Title: Alpha-galactosidase (EC 3.2.1.22) (Melibiase) (BT_2662) in Bacteroides thetaiotaomicron [Q8A4D7]

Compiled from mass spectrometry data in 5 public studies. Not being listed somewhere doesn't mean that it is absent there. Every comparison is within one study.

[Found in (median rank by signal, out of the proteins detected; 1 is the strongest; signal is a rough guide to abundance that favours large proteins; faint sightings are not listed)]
• cultured cells  #940 of 1900 (4 studies, 720 to 1100)
• cultured cells (Bacteroides thetaiotaomicron with Agathobacter rectalis)  #1200 of 2000 (1 study)

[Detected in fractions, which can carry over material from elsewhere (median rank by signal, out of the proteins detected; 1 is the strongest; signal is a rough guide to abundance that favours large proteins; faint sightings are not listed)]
• cultured cells, membranes  #390 of 3200 (1 study)

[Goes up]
• Bacteroides thetaiotaomicron VPI-5482 cultures in minimal medium; egg-white protein vs glucose as sole carbon source: 2x (n=3)
• Bacteroides thetaiotaomicron VPI-5482 cultures in minimal medium; mucin vs glucose as sole carbon source: 2.2x (n=3)
• Bacteroides thetaiotaomicron VPI-5482 cultures in minimal medium; soy protein vs glucose as sole carbon source: 2x (n=3)
• Bacteroides thetaiotaomicron VPI-5482 cultures in minimal medium; yeast protein vs glucose as sole carbon source: 2.8x (n=3)
• whole cells of Bacteroides thetaiotaomicron VPI-5482; rokA (glucokinase) deletion vs wild type: 2x (n=5)
• whole cells of Bacteroides thetaiotaomicron VPI-5482; rokA deletion in ppGpp0 background vs ppGpp0 alone: 3.5x (n=6)